Homo sapiens ZXDB, Zinc finger X-linked protein ZXDB

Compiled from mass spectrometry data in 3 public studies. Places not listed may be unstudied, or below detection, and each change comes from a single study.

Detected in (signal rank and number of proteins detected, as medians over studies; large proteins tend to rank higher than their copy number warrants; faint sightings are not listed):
  MDA-MB-468 cells  #7100 of 11000 (1 study)
  HCT116 cells  #7500 of 11000 (1 study)

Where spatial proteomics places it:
  nucleus  U2OS cells

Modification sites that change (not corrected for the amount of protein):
  T753 phosphorylation (P98169): human BT-474 cells; 10% serum (10 min) vs untreated: 2.2-fold higher (n=4)
  T753 phosphorylation (P98169): human DLD-1 cells; 10% serum (10 min) vs untreated: 2.6-fold higher (n=4)